Hexuronic acid

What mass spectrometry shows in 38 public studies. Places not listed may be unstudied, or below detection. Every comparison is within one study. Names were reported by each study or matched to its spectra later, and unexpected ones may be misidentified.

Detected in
blood serum (Mus musculus)  8 studies
liver (Mus musculus)  6 studies
blood plasma (Homo sapiens)  5 studies
blood serum (Homo sapiens)  3 studies
cerebrospinal fluid (Homo sapiens)  2 studies
kidney (Mus musculus)  2 studies
blood plasma (Mus musculus)  2 studies
bone marrow-derived macrophages (Mus musculus)  2 studies
blood serum (Bos indicus)  1 study
duodenum (Canis lupus familiaris)  1 study
ileum (Canis lupus familiaris)  1 study
colon (Canis lupus familiaris)  1 study
whole body (Drosophila melanogaster)  1 study
head (Drosophila melanogaster)  1 study
PC-3 cells (Homo sapiens)  1 study
liver (Homo sapiens)  1 study
urine (Homo sapiens)  1 study
feces (Homo sapiens)  1 study
juvenile (Metacarcinus magister)  1 study
blood plasma (Mirounga angustirostris)  1 study
lung (Mus musculus)  1 study
blood serum (Mus musculus with Pseudomonas aeruginosa)  1 study
cecal contents (Mus musculus with Clostridium sporogenes)  1 study
feces (Mus musculus with Clostridium sporogenes)  1 study
urine (Mus musculus)  1 study
cecal contents (Mus musculus with Bacteroides thetaiotaomicron with Clostridium sporogenes with Escherichia coli)  1 study
cecal contents (Mus musculus with Bacteroides thetaiotaomicron with Clostridium sporogenes with Escherichia coli with Clostridioides difficile)  1 study
heart (Mus musculus)  1 study
4T1 cells (Mus musculus)  1 study
liver (Rattus norvegicus)  1 study
blood plasma (Rattus norvegicus)  1 study
duodenum (Rattus norvegicus)  1 study
ileum (Rattus norvegicus)  1 study
feces (microbial community with Canis lupus familiaris)  1 study

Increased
4T1-SkM subline vs parental 4T1, in mouse 4T1 breast cancer cells: 8.7× (n=3)
60 min vs 0 min of insulin infusion, late fasting, in blood plasma of fasting northern elephant seals: 1.9× (n=4)
120 min vs 0 min of insulin infusion, late fasting, in blood plasma of fasting northern elephant seals: 1.6× (n=5)
trauma patients vs healthy volunteers, in serum from adult volunteers vs serum from healthy adult volunteers: 3× (n=6)
16 h fast vs fed, SIRT6 overexpression, in serum of 15-month-old male mice: 1.5× (n=6)
day 6 vs day -1 in sham-dosed controls, in feces of weaned piglets: 6.1× (n=4)
human amylin transgenic (HIP) vs wild type, in liver of 1-year-old rats: 2.8× (n=10)

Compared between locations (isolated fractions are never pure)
colon vs ileum, in intestinal contents of healthy adult dogs: 6.1× lower (n=6)